== Outer membrane protein assembly factor BamD (bamD) in Escherichia coli ==

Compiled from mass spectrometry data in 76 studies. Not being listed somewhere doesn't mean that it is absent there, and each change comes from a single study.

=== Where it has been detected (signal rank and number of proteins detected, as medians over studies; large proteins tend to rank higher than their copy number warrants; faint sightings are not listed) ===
  cultured cells (Escherichia coli with Escherichia phage hildybeyeler): #350 of 2400 (1 study)
  adhered cells: #270 of 1000 (1 study)
  cultured cells (Escherichia coli with Piromyces finnis): #360 of 1600 (1 study)
  cultured cells: #420 of 1700 (60 studies, middle half 350 to 510)
  biofilm: #490 of 2100 (2 studies, 400 to 580)
  cultured cells (Escherichia coli with Eggerthella lenta): #430 of 1300 (1 study)
  cultured cells (Escherichia coli with Escherichia virus T7): #860 of 2700 (1 study)
  SNU-C5 cells (Homo sapiens with Escherichia coli): #5200 of 9100 (1 study)

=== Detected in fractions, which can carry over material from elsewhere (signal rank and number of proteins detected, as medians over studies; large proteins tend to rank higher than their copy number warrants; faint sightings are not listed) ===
  cultured cells, outer membrane: #6 of 400 (1 study)
  cultured cells, membrane vesicles: #27 of 1500 (1 study)
  cultured cells, membrane vesicles, gradient fraction 8: #34 of 2000 (1 study)
  cultured cells, membrane vesicles, gradient fraction 10: #31 of 1100 (1 study)
  cultured cells, membrane vesicles, gradient fraction 11: #55 of 1900 (1 study)
  cultured cells, membrane vesicles, gradient fraction 7: #58 of 2000 (1 study)
  cultured cells, insoluble fraction: #66 of 2000 (2 studies, 55 to 78)
  cultured cells, Tris/Triton X-100-soluble fraction: #58 of 820 (1 study)
  cultured cells, membranes: #90 of 1600 (2 studies, 82 to 99)
  cultured cells, membrane vesicles, gradient fraction 6: #110 of 2000 (1 study)
  cultured cells, Tris/SDS-soluble fraction: #73 of 650 (1 study)
  cultured cells, extracellular vesicles: #96 of 580 (1 study)
  cultured cells, cell surface: #120 of 700 (1 study)
  cultured cells, membrane vesicles, gradient fraction 5: #230 of 2000 (1 study)
  cultured cells, 50S ribosomal particles: #230 of 860 (1 study)
  cultured cells, membrane vesicles, gradient fraction 4: #430 of 2000 (1 study)
  cultured cells, inclusion bodies: #330 of 1100 (1 study)
  cultured cells, protein aggregates: #570 of 2400 (1 study)

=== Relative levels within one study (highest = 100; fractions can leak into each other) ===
  fractions of cultured cells: membrane vesicles 100, membrane vesicles, gradient fraction 8 94, membrane vesicles, gradient fraction 10 90, membrane vesicles, gradient fraction 7 68, down to membrane vesicles, gradient fraction 3 9
  fractions of cultured cells: Tris/Triton X-100-soluble fraction 100, Tris/SDS-soluble fraction 67

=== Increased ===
  periplasmic hGH production (DsbA signal peptide) vs empty vector [Escherichia coli W3110 Δrha cells carrying a rhamnose-inducible expression vector, grown in LB]: 2.2x (n=3)
  90 min outgrowth vs stationary phase (0 min) [Escherichia coli K-12 cells growing in LB]: 2.3x (n=2)
  hfq deletion vs wild type [Escherichia coli K-12 MG1655 cells grown in Gutnick minimal medium and nitrogen-starved for 24 h]: 1.8x (n=3)
  tusA deletion vs wild type [Escherichia coli BW25113 cells grown anaerobically in LB with nitrate]: 2.1x (n=3)
  0.95 mM glyphosate from start (chronic) vs vehicle control [Escherichia coli K-12 MG1655 cultures in minimal medium]: 2.4x (n=3)
  evolved K4Me1 vs K4e parental strain, during mevalonate production [engineered formatotrophic Escherichia coli K4 strains carrying the mevalonate pathway plasmid]: 2.9x (n=4)
  evolved K4Me2 vs K4e parental strain, during mevalonate production [engineered formatotrophic Escherichia coli K4 strains carrying the mevalonate pathway plasmid]: 2.2x (n=4)
  evolved K4Me2 vs K4e parental strain [engineered formatotrophic Escherichia coli K4 strains]: 2.3x (n=3)
  EPEC-1 infection (2 h) vs uninfected [human SNU-C5 colorectal cancer cells]: 26x (n=2)
  EPEC-2 infection (2 h) vs uninfected [human SNU-C5 colorectal cancer cells]: 20x (n=2)
  EPEC-1 TirAA infection (2 h) vs uninfected [human SNU-C5 colorectal cancer cells]: 30x (n=2)

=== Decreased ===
  Resc4 expression vs natural metC expression [soluble fraction of E. coli delta metC cells grown in minimal medium to stationary phase]: 1.7x (n=3)

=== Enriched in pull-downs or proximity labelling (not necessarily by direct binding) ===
  SecY-SPA pull-down vs control pull-down [anti-FLAG pull-downs of peptidisc-reconstituted membrane proteome from Escherichia coli K-12 cells]: quantified only in SecY bait (n=3)
  DXPS-ABP 1 adduct pull-down vs biotin control [pull-downs from Escherichia coli MG1655 lysate with immobilized DXPS-ABP 1 adducts]: 2.5x (n=3, technical repeats)

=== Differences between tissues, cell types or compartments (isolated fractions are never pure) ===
  Tris/Triton X-100-soluble fraction vs Tris-soluble fraction [Escherichia coli K-12 MG1655 cells grown in LB to early stationary phase]: quantified only in Triton-soluble (n=3)
  Tris/SDS-soluble fraction vs Tris-soluble fraction [Escherichia coli K-12 MG1655 cells grown in LB to early stationary phase]: quantified only in SDS-soluble (n=3)